Equus caballus TOR1AIP1 (Torsin-1A-interacting protein 1) [A0A3Q2I9A2]

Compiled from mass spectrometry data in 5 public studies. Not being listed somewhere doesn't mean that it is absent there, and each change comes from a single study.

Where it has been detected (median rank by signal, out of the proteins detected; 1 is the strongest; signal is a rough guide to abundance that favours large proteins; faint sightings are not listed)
* superficial digital flexor tendon: rank 460 of 4600 (1 study)
* deep digital flexor tendon: rank 540 of 3900 (1 study)
* common digital extensor tendon: rank 530 of 3800 (1 study)
* myofibroblasts: rank 1000 of 3200 (1 study)
* articular cartilage: rank 1200 of 3000 (1 study)
* endometrium: rank 1400 of 2000 (1 study)
* left atrium: rank 2600 of 4500 (1 study)
* right atrium: rank 2700 of 4800 (1 study)
* right ventricle: rank 2800 of 4600 (1 study)